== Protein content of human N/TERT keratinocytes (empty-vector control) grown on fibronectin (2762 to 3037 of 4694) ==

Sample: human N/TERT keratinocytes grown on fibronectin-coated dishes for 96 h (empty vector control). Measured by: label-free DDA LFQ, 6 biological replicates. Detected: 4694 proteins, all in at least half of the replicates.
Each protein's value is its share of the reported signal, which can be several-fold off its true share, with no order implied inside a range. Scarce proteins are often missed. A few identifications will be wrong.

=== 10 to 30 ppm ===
- AAK1 AP2-associated protein kinase 1 [Q2M2I8]
- AAMP Angio-associated migratory cell protein [Q13685]
- AAR2 Protein AAR2 homolog [Q9Y312]
- AARSD1 Alanyl-tRNA editing protein Aarsd1 [Q9BTE6]
- AASS Alpha-aminoadipic semialdehyde synthase, mitochondrial [Q9UDR5]
- ABCF3 ATP-binding cassette sub-family F member 3 [Q9NUQ8]
- ACOT13 Acyl-coenzyme A thioesterase 13 [Q9NPJ3]
- ACOT8 Acyl-coenzyme A thioesterase 8 [O14734]
- ACOX3 Peroxisomal acyl-coenzyme A oxidase 3 [O15254]
- ACTBL2 Beta-actin-like protein 2 [Q562R1]
- AKT1 RAC-alpha serine/threonine-protein kinase [P31749]
- AKT1S1 Proline-rich AKT1 substrate 1 [Q96B36]
- AP1G2 AP-1 complex subunit gamma-like 2 [O75843]
- AP1M2 AP-1 complex subunit mu-2 [Q9Y6Q5]
- AP1S1 AP-1 complex subunit sigma-1A [P61966]
- AP2S1 AP-2 complex subunit sigma [P53680]
- ARAP1 Arf-GAP with Rho-GAP domain, ANK repeat and PH domain-containing protein 1 [Q96P48]
- ARFIP2 Arfaptin-2 [P53365]
- ARG2 Arginase-2, mitochondrial [P78540]
- ARHGAP35 Rho GTPase-activating protein 35 [Q9NRY4]
- ARHGAP5 Rho GTPase-activating protein 5 [Q13017]
- ARL2BP ADP-ribosylation factor-like protein 2-binding protein [Q9Y2Y0]
- ARMCX3 Armadillo repeat-containing X-linked protein 3 [Q9UH62]
- ASCC1 Activating signal cointegrator 1 complex subunit 1 [Q8N9N2]
- ATG16L1 Autophagy-related protein 16-1 [Q676U5]
- ATP2B4 Plasma membrane calcium-transporting ATPase 4 [P23634]
- ATP6V1D V-type proton ATPase subunit D [Q9Y5K8]
- ATP6V1F V-type proton ATPase subunit F [Q16864]
- BCAM Basal cell adhesion molecule [P50895]
- BCAR1 Breast cancer anti-estrogen resistance protein 1 [P56945]
- BCL10 B-cell lymphoma/leukemia 10 [O95999]
- BCL2L13 Bcl-2-like protein 13 [Q9BXK5]
- BDH2 Dehydrogenase/reductase SDR family member 6 [Q9BUT1]
- BPNT2 Golgi-resident adenosine 3',5'-bisphosphate 3'-phosphatase [Q9NX62]
- C12orf57 Protein C10 [Q99622]
- CAMSAP2 Calmodulin-regulated spectrin-associated protein 2 [Q08AD1]
- CASP6 Caspase-6 [P55212]
- CASP7 Caspase-7 [P55210]
- CCDC25 Coiled-coil domain-containing protein 25 [Q86WR0]
- CCZ1/CCZ1B Vacuolar fusion protein CCZ1 homolog [P86791]
- CD81 CD81 antigen [P60033]
- CDC123 Translation initiation factor eIF2 assembly protein [O75794]
- CDC16 Cell division cycle protein 16 homolog [Q13042]
- CDC42BPG Serine/threonine-protein kinase MRCK gamma [Q6DT37]
- CDK9 Cyclin-dependent kinase 9 [P50750]
- CES2 Cocaine esterase [O00748]
- CETN2 Centrin-2 [P41208]
- CFAP298 Cilia- and flagella-associated protein 298 [P57076]
- CHMP3 Charged multivesicular body protein 3 [Q9Y3E7]
- CHURC1-FNTB Protein farnesyltransferase subunit beta [B4DL54]
- CMBL Carboxymethylenebutenolidase homolog [Q96DG6]
- CMTR1 Cap-specific mRNA (nucleoside-2'-O-)-methyltransferase 1 [Q8N1G2]
- CNOT9 CCR4-NOT transcription complex subunit 9 [Q92600]
- CNPY3 Protein canopy homolog 3 [Q9BT09]
- COG1 Conserved oligomeric Golgi complex subunit 1 [Q8WTW3]
- COG2 Conserved oligomeric Golgi complex subunit 2 [Q14746]
- COMMD1 COMM domain-containing protein 1 [Q8N668]
- CORO1A Coronin-1A [P31146]
- CORO7-PAM16 Coronin [A0A0A6YYL4]
- CPT1A Carnitine O-palmitoyltransferase 1, liver isoform [P50416]
- CRELD2 Protein disulfide isomerase CRELD2 [Q6UXH1]
- CSNK1D Casein kinase I isoform delta [P48730]
- CSNK1E Casein kinase I isoform epsilon [P49674]
- CSRP2 Cysteine and glycine-rich protein 2 [Q16527]
- CST3 Cystatin-C [P01034]
- DAPK3 Death-associated protein kinase 3 [O43293]
- DCAF1 DDB1- and CUL4-associated factor 1 [Q9Y4B6]
- DDX10 Probable ATP-dependent RNA helicase DDX10 [Q13206]
- DDX52 Probable ATP-dependent RNA helicase DDX52 [Q9Y2R4]
- DHTKD1 2-oxoadipate dehydrogenase complex component E1 [Q96HY7]
- DHX57 Putative ATP-dependent RNA helicase DHX57 [Q6P158]
- DIDO1 Death-inducer obliterator 1 [Q9BTC0]
- DPY19L1 Protein C-mannosyl-transferase DPY19L1 [Q2PZI1]
- DSC3 Desmocollin-3 [Q14574]
- DVL2 Segment polarity protein dishevelled homolog DVL-2 [O14641]
- EFNB1 Ephrin-B1 [P98172]
- EHBP1 EH domain-binding protein 1 [Q8NDI1]
- EIF1AD Probable RNA-binding protein EIF1AD [Q8N9N8]
- EIF4G3 Eukaryotic translation initiation factor 4 gamma 3 [O43432]
- EMC2 ER membrane protein complex subunit 2 [Q15006]
- ENY2 Transcription and mRNA export factor ENY2 [Q9NPA8]
- EPN1 Epsin-1 [Q9Y6I3]
- ERCC6L DNA excision repair protein ERCC-6-like [Q2NKX8]
- ERGIC1 Endoplasmic reticulum-Golgi intermediate compartment protein 1 [Q969X5]
- ESF1 ESF1 homolog [Q9H501]
- EXOSC5 Exosome complex component RRP46 [Q9NQT4]
- EXOSC9 Exosome complex component RRP45 [Q06265]
- FAF1 FAS-associated factor 1 [Q9UNN5]
- FBLL1 RNA 2'-O-methyltransferase FBLL1 [A6NHQ2]
- FERMT2 Fermitin family homolog 2 [Q96AC1]
- FKBP15 FK506-binding protein 15 [Q5T1M5]
- FOSL1 Fos-related antigen 1 [P15407]
- FPGS Folylpolyglutamate synthase, mitochondrial [Q05932]
- GBA1 Lysosomal acid glucosylceramidase [P04062]
- GID8 Glucose-induced degradation protein 8 homolog [Q9NWU2]
- GLYR1 Cytokine-like nuclear factor N-PAC [Q49A26]
- GNA13 Guanine nucleotide-binding protein subunit alpha-13 [Q14344]
- GOLIM4 Golgi integral membrane protein 4 [O00461]
- GOLPH3 Golgi phosphoprotein 3 [Q9H4A6]
- GPN1 GPN-loop GTPase 1 [Q9HCN4]
- GSTM3 Glutathione S-transferase Mu 3 [P21266]
- H3BN98 40S ribosomal protein S15a
- HACL1 2-hydroxyacyl-CoA lyase 1 [Q9UJ83]
- HAGH Hydroxyacylglutathione hydrolase, mitochondrial [Q16775]
- HMGCL Hydroxymethylglutaryl-CoA lyase, mitochondrial [P35914]
- HOOK3 Protein Hook homolog 3 [Q86VS8]
- HS1BP3 HCLS1-binding protein 3 [Q53T59]
- IFT25 Intraflagellar transport protein 25 homolog [Q9Y547]
- IMP3 U3 small nucleolar ribonucleoprotein protein IMP3 [Q9NV31]
- INTS1 Integrator complex subunit 1 [Q8N201]
- IQGAP3 Ras GTPase-activating-like protein IQGAP3 [Q86VI3]
- IWS1 Protein IWS1 homolog [Q96ST2]
- KCMF1 E3 ubiquitin-protein ligase KCMF1 [Q9P0J7]
- KDM3B Lysine-specific demethylase 3B [Q7LBC6]
- KIAA1217 Sickle tail protein homolog [Q5T5P2]
- KIF11 Kinesin-like protein KIF11 [P52732]
- KIF1B Kinesin-like protein KIF1B [O60333]
- KIF21A Kinesin-like protein KIF21A [Q7Z4S6]
- KIF23 Kinesin-like protein KIF23 [Q02241]
- KIF2C Kinesin-like protein KIF2C [Q99661]
- KIF3A Kinesin-like protein KIF3A [Q9Y496]
- KRR1 KRR1 small subunit processome component homolog [Q13601]
- LACTB Serine beta-lactamase-like protein LACTB, mitochondrial [P83111]
- LAMC1 Laminin subunit gamma-1 [P11047]
- LEMD2 LEM domain-containing protein 2 [Q8NC56]
- LGALSL Galectin-related protein [Q3ZCW2]
- LIG1 DNA ligase 1 [P18858]
- LIG3 DNA ligase 3 [P49916]
- LPXN Leupaxin [O60711]
- LRRC8C Volume-regulated anion channel subunit LRRC8C [Q8TDW0]
- LRSAM1 E3 ubiquitin-protein ligase LRSAM1 [Q6UWE0]
- LSM14A Protein LSM14 homolog A [Q8ND56]
- LSM5 U6 snRNA-associated Sm-like protein LSm5 [Q9Y4Y9]
- LUC7L Putative RNA-binding protein Luc7-like 1 [Q9NQ29]
- MAD1L1 Mitotic spindle assembly checkpoint protein MAD1 [Q9Y6D9]
- MAGT1 Dolichyl-diphosphooligosaccharide--protein glycosyltransferase subunit MAGT1 [Q9H0U3]
- MAN2B1 Lysosomal alpha-mannosidase [O00754]
- MAP2K4 Dual specificity mitogen-activated protein kinase kinase 4 [P45985]
- MDC1 Mediator of DNA damage checkpoint protein 1 [Q14676]
- METTL13 eEF1A lysine and N-terminal methyltransferase [Q8N6R0]
- MFAP1 Microfibrillar-associated protein 1 [P55081]
- MGMT Methylated-DNA--protein-cysteine methyltransferase [P16455]
- MINPP1 Multiple inositol polyphosphate phosphatase 1 [Q9UNW1]
- MON2 Protein MON2 homolog [Q7Z3U7]
- MRPL14 Large ribosomal subunit protein uL14m [Q6P1L8]
- MRPL28 Large ribosomal subunit protein bL28m [Q13084]
- MRPS10 Small ribosomal subunit protein uS10m [P82664]
- MRPS18A Large ribosomal subunit protein mL66 [Q9NVS2]
- MRPS26 Small ribosomal subunit protein mS26 [Q9BYN8]
- MRRF Ribosome-recycling factor, mitochondrial [Q96E11]
- MTA1 Metastasis-associated protein MTA1 [Q13330]
- MTCH1 Mitochondrial carrier homolog 1 [Q9NZJ7]
- MTMR6 Phosphatidylinositol-3,5-bisphosphate 3-phosphatase MTMR6 [Q9Y217]
- MVB12A Multivesicular body subunit 12A [Q96EY5]
- MYCBP2 E3 ubiquitin-protein ligase MYCBP2 [O75592]
- NCDN Neurochondrin [Q9UBB6]
- NCK1 SH2/SH3 adapter protein NCK1 [P16333]
- NDUFA12 NADH dehydrogenase [ubiquinone] 1 alpha subcomplex subunit 12 [Q9UI09]
- NDUFB11 NADH dehydrogenase [ubiquinone] 1 beta subcomplex subunit 11, mitochondrial [Q9NX14]
- NECAP2 Adaptin ear-binding coat-associated protein 2 [Q9NVZ3]
- NELFA Negative elongation factor A [Q9H3P2]
- NELFB Negative elongation factor B [Q8WX92]
- NELFCD Negative elongation factor C/D [Q8IXH7]
- NGDN Neuroguidin [Q8NEJ9]
- NOL10 Nucleolar protein 10 [Q9BSC4]
- NPTN Neuroplastin [Q9Y639]
- NT5C 5'(3')-deoxyribonucleotidase, cytosolic type [Q8TCD5]
- NUBP1 Cytosolic Fe-S cluster assembly factor NUBP1 [P53384]
- NUCKS1 Nuclear ubiquitous casein and cyclin-dependent kinase substrate 1 [Q9H1E3]
- NUDT1 Oxidized purine nucleoside triphosphate hydrolase [P36639]
- ORC4 Origin recognition complex subunit 4 [O43929]
- OSTC Oligosaccharyltransferase complex subunit OSTC [Q9NRP0]
- PEX19 Peroxisomal biogenesis factor 19 [P40855]
- PFKFB2 6-phosphofructo-2-kinase/fructose-2,6-bisphosphatase 2 [O60825]
- PIGS GPI-anchor transamidase component PIGS [Q96S52]
- PIGT GPI-anchor transamidase component PIGT [Q969N2]
- PIK3C3 Phosphatidylinositol 3-kinase catalytic subunit type 3 [Q8NEB9]
- PNPLA6 Patatin-like phospholipase domain-containing protein 6 [Q8IY17]
- POLA1 DNA polymerase alpha catalytic subunit [P09884]
- POLD2 DNA polymerase delta subunit 2 [P49005]
- POLR3A DNA-directed RNA polymerase III subunit RPC1 [O14802]
- PPP1CC Serine/threonine-protein phosphatase PP1-gamma catalytic subunit [P36873]
- PPP4R2 Serine/threonine-protein phosphatase 4 regulatory subunit 2 [Q9NY27]
- PQBP1 Polyglutamine-binding protein 1 [O60828]
- PREPL Prolyl endopeptidase-like [Q4J6C6]
- PRXL2A Peroxiredoxin-like 2A [Q9BRX8]
- PTGES Prostaglandin E synthase [O14684]
- PUDP Pseudouridine-5'-phosphatase [Q08623]
- QTRT2 Queuine tRNA-ribosyltransferase accessory subunit 2 [Q9H974]
- RAB38 Ras-related protein Rab-38 [P57729]
- RAB3D Ras-related protein Rab-3D [O95716]
- RAB5A Ras-related protein Rab-5A [P20339]
- RABEP1 Rab GTPase-binding effector protein 1 [Q15276]
- RALB Ras-related protein Ral-B [P11234]
- RB1 Retinoblastoma-associated protein [P06400]
- RBM15 RNA-binding protein 15 [Q96T37]
- RBM22 Pre-mRNA-splicing factor RBM22 [Q9NW64]
- RELCH RAB11-binding protein RELCH [Q9P260]
- RIDA 2-iminobutanoate/2-iminopropanoate deaminase [P52758]
- RIPK1 Receptor-interacting serine/threonine-protein kinase 1 [Q13546]
- RMDN2 Regulator of microtubule dynamics protein 2 [Q96LZ7]
- RNASEH2A Ribonuclease H2 subunit A [O75792]
- ROMO1 Reactive oxygen species modulator 1 [P60602]
- RPRD1A Regulation of nuclear pre-mRNA domain-containing protein 1A [Q96P16]
- RRAGC/RRAGD Ras-related GTP-binding protein C [Q9HB90]
- RSL24D1 Probable ribosome biogenesis protein RLP24 [Q9UHA3]
- RTF1 RNA polymerase-associated protein RTF1 homolog [Q92541]
- RUFY1 RUN and FYVE domain-containing protein 1 [Q96T51]
- S100A8 Protein S100-A8 [P05109]
- SAAL1 Protein SAAL1 [Q96ER3]
- SAFB2 Scaffold attachment factor B2 [Q14151]
- SARS2 Serine--tRNA ligase, mitochondrial [Q9NP81]
- SCAF4 SR-related and CTD-associated factor 4 [O95104]
- SDHC Succinate dehydrogenase cytochrome b560 subunit, mitochondrial [Q99643]
- SELENOO Protein adenylyltransferase SelO, mitochondrial [Q9BVL4]
- SENP3 Sentrin-specific protease 3 [Q9H4L4]
- SETD3 Actin-histidine N-methyltransferase [Q86TU7]
- SH3GLB2 Endophilin-B2 [Q9NR46]
- SH3PXD2A SH3 and PX domain-containing protein 2A [Q5TCZ1]
- SLC12A4 Solute carrier family 12 member 4 [Q9UP95]
- SLC27A4 Long-chain fatty acid transport protein 4 [Q6P1M0]
- SLC35B2 Adenosine 3'-phospho 5'-phosphosulfate transporter 1 [Q8TB61]
- SLC39A14 Metal cation symporter ZIP14 [Q15043]
- SMTN Smoothelin [P53814]
- SNTB2 Beta-2-syntrophin [Q13425]
- SNX4 Sorting nexin-4 [O95219]
- SOX15 Transcription factor SOX-15 [O60248]
- SRA1 Steroid receptor RNA activator 1 [Q9HD15]
- SSU72 RNA polymerase II subunit A C-terminal domain phosphatase SSU72 [Q9NP77]
- STIM1 Stromal interaction molecule 1 [Q13586]
- STRBP Spermatid perinuclear RNA-binding protein [Q96SI9]
- STRN4 Striatin-4 [Q9NRL3]
- STX12 Syntaxin-12 [Q86Y82]
- STX6 Syntaxin-6 [O43752]
- SUN1 SUN domain-containing protein 1 [O94901]
- TAB1 TGF-beta-activated kinase 1 and MAP3K7-binding protein 1 [Q15750]
- TANC1 Protein TANC1 [Q9C0D5]
- TAOK3 Serine/threonine-protein kinase TAO3 [Q9H2K8]
- TAPBP Tapasin [O15533]
- TATDN1 Deoxyribonuclease TATDN1 [Q6P1N9]
- TBC1D4 TBC1 domain family member 4 [O60343]
- THOC1 THO complex subunit 1 [Q96FV9]
- THUMPD3 tRNA (guanine(6)-N(2))-methyltransferase THUMP3 [Q9BV44]
- TIMM8A Mitochondrial import inner membrane translocase subunit Tim8 A [O60220]
- TMA7B/TMA7 Translation machinery-associated protein 7B [A0A024R1R8]
- TMEM109 Voltage-gated monoatomic cation channel TMEM109 [Q9BVC6]
- TMEM40 Transmembrane protein 40 [Q8WWA1]
- TOMM5 Mitochondrial import receptor subunit TOM5 homolog [Q8N4H5]
- TRMT1 tRNA (guanine(26)-N(2))-dimethyltransferase [Q9NXH9]
- TRMT1L tRNA (guanine(27)-N(2))-dimethyltransferase [Q7Z2T5]
- TTC27 Tetratricopeptide repeat protein 27 [Q6P3X3]
- TXN2 Thioredoxin, mitochondrial [Q99757]
- TXNL4A Thioredoxin-like protein 4A [P83876]
- TYMS Thymidylate synthase [P04818]
- UBL5 Ubiquitin-like protein 5 [Q9BZL1]
- UBQLN2 Ubiquilin-2 [Q9UHD9]
- UBQLN4 Ubiquilin-4 [Q9NRR5]
- UBXN4 UBX domain-containing protein 4 [Q92575]
- UEVLD Ubiquitin-conjugating enzyme E2 variant 3 [Q8IX04]
- UFSP2 Ufm1-specific protease 2 [Q9NUQ7]
- UQCC2 Ubiquinol-cytochrome c reductase complex assembly factor 2 [Q9BRT2]
- USP47 Ubiquitin carboxyl-terminal hydrolase 47 [Q96K76]
- UTP6 U3 small nucleolar RNA-associated protein 6 homolog [Q9NYH9]
- UTRN Utrophin [P46939]
- VCPIP1 Deubiquitinating protein VCPIP1 [Q96JH7]
- VPS16 Vacuolar protein sorting-associated protein 16 homolog [Q9H269]
- VPS35L VPS35 endosomal protein-sorting factor-like [Q7Z3J2]
- VPS52 Vacuolar protein sorting-associated protein 52 homolog [Q8N1B4]
- WIPF2 WAS/WASL-interacting protein family member 2 [Q8TF74]
- XAB2 Pre-mRNA-splicing factor SYF1 [Q9HCS7]
- XRCC1 DNA repair protein XRCC1 [P18887]
- YTHDC2 3'-5' RNA helicase YTHDC2 [Q9H6S0]
- ZC3H11A Zinc finger CCCH domain-containing protein 11A [O75152]
- ZCCHC8 Zinc finger CCHC domain-containing protein 8 [Q6NZY4]
- ZFPL1 Zinc finger protein-like 1 [O95159]
- ZRANB2 Zinc finger Ran-binding domain-containing protein 2 [O95218]